== Heptanoic acid ==

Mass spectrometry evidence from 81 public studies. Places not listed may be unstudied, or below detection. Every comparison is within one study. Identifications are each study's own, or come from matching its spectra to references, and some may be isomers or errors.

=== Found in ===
• blood plasma (Homo sapiens): 10 studies
• feces (Homo sapiens): 7 studies
• feces (Mus musculus): 7 studies
• blood serum (Homo sapiens): 6 studies
• liver (Mus musculus): 6 studies
• blood plasma (Mus musculus): 5 studies
• feces (microbial community with Homo sapiens): 4 studies
• blood serum (Mus musculus): 3 studies
• colon (Mus musculus): 3 studies
• cecal contents (Mus musculus): 3 studies
• blood (Homo sapiens): 2 studies
• CD8+ T cells (Mus musculus): 2 studies
• spleen (Mus musculus): 2 studies
• bone marrow-derived macrophages (Mus musculus): 2 studies
• whole animal (Caenorhabditis elegans): 1 study
• milk (Capra hircus): 1 study
• cultured cells (Escherichia coli): 1 study
• cecum (Gallus gallus): 1 study
• cultured cells (Haemophilus influenzae): 1 study
• pancreas (Homo sapiens): 1 study
• liver (Homo sapiens): 1 study
• stool (Homo sapiens): 1 study
• cord blood plasma (Homo sapiens): 1 study
• colon (Homo sapiens): 1 study
• cerebrospinal fluid (Homo sapiens): 1 study
• urine (Homo sapiens): 1 study
• platelets (Homo sapiens): 1 study
• A375 cells (Homo sapiens): 1 study
• esophageal mucosa (Homo sapiens): 1 study
• U2OS cells (Homo sapiens): 1 study
• IMR-90 cells (Homo sapiens): 1 study
• red blood cells (Homo sapiens): 1 study
• intestine (Mus musculus): 1 study
• stool (Mus musculus): 1 study
• cecal contents (Mus musculus with Bacteroides thetaiotaomicron with Collinsella aerofaciens with Eubacterium rectale with Parabacteroides distasonis with Edwardsiella tarda): 1 study
• cecal contents (Mus musculus with Bacteroides thetaiotaomicron with Collinsella aerofaciens with Eubacterium rectale with Parabacteroides distasonis with Edwardsiella tarda with Clostridium sporogenes): 1 study
• feces (Mus musculus with Bacteroides thetaiotaomicron with Collinsella aerofaciens with Eubacterium rectale with Parabacteroides distasonis with Edwardsiella tarda): 1 study
• feces (Mus musculus with Bacteroides thetaiotaomicron with Collinsella aerofaciens with Eubacterium rectale with Parabacteroides distasonis with Edwardsiella tarda with Clostridium sporogenes): 1 study
• urine (Mus musculus): 1 study
• urine (Mus musculus with Bacteroides thetaiotaomicron with Collinsella aerofaciens with Eubacterium rectale with Parabacteroides distasonis with Edwardsiella tarda): 1 study
• urine (Mus musculus with Bacteroides thetaiotaomicron with Collinsella aerofaciens with Eubacterium rectale with Parabacteroides distasonis with Edwardsiella tarda with Clostridium sporogenes): 1 study
• red blood cells (Mus musculus): 1 study
• duodenum (Mus musculus): 1 study
• brain (Mus musculus): 1 study
• cecum (Mus musculus): 1 study
• cecum (Mus musculus with microbial community): 1 study
• peripheral blood mononuclear cells (Mus musculus): 1 study
• spleen macrophages (Mus musculus): 1 study
• liver macrophages (Mus musculus): 1 study
• heart (Mus musculus): 1 study
• kidney (Mus musculus): 1 study
• extraocular muscle (Mus musculus): 1 study
• quadriceps muscle (Mus musculus): 1 study
• CAR-T cells (Mus musculus): 1 study
• CD8 CAR-T cells (Mus musculus): 1 study
• feces (Mus musculus with Limosilactobacillus reuteri): 1 study
• bone marrow-derived macrophages (Mus musculus with Escherichia coli): 1 study
• 3T3-L1 cells (Mus musculus): 1 study
• cultured cells (Porphyromonas gingivalis): 1 study
• liver (Rattus norvegicus): 1 study
• feces (Rattus norvegicus): 1 study
• urine (Rattus norvegicus): 1 study
• cultured cells (Toxoplasma gondii): 1 study
• feces (microbial community with Mus musculus): 1 study

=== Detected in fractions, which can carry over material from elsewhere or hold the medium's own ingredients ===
• brain, tissue homogenate supernatant (Mus musculus with Staphylococcus aureus): 1 study
• galea, tissue homogenate supernatant (Mus musculus with Staphylococcus aureus): 1 study
• periprosthetic tissue, tissue homogenate supernatant (Mus musculus with Staphylococcus aureus): 1 study

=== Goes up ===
• curcumin vs untreated, 24 h anaerobic growth in TSB [Porphyromonas gingivalis ATCC 33277 cells grown in TSB]: 2x (n=3)
• germ-free vs conventionally raised, both given water [feces of mice]: 3x (n=4)
• germ-free vs conventionally raised, both given CMC [feces of mice]: 3.1x (n=4)
• 42 days of cold storage vs 1 day [leukodepleted packed red blood cells from healthy adult donors in ACD-A/AS-3 additive solution, cold-stored]: 2.1x (n=6)

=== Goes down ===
• MDI differentiation day 4 vs undifferentiated [mouse 3T3-L1 cells]: 2.6x (n=3)
• MDI differentiation day 8 vs undifferentiated [mouse 3T3-L1 cells]: 4.4x (n=3)
• LPS vs saline, 8 h after administration [blood plasma of lactating Holstein cows given a triglyceride infusion and fasted for 16 h]: 1.8x (n=5)
• cefoperazone treatment vs no antibiotic, both uninfected [cecal content of C57BL/6 mice]: 2.7x (n=3)
• C. difficile VPI 10463 infection vs mock infection, both after cefoperazone [cecal content of C57BL/6 mice]: 2.4x (n=5)
• five-member bacterial community vs germ-free [cecal contents of adult male Swiss Webster mice]: 2.2x (n=9)
• six-member bacterial community vs germ-free [cecal contents of adult male Swiss Webster mice]: 3.8x (n=9)
• intestinal epithelium-specific TIGAR knockout vs wild type, both with DSS [colon tissue of TIGAR-floxed mice]: 3x (n=3)
• psoriasis vs healthy controls [human feces]: 1.7x (n=16)
• Crohn disease vs healthy controls [feces of adult humans]: 2.1x (n=16)
• Crohn's disease vs healthy controls [human feces]: 1.6x (n=27)
• day 7 vs day 3 post-infection [galea homogenate supernatant from C57BL/6J mice with S. aureus craniotomy infection]: 2x (n=5)
• allogeneic bone marrow transplant vs naive [intestine of adult mice]: 3x (n=4)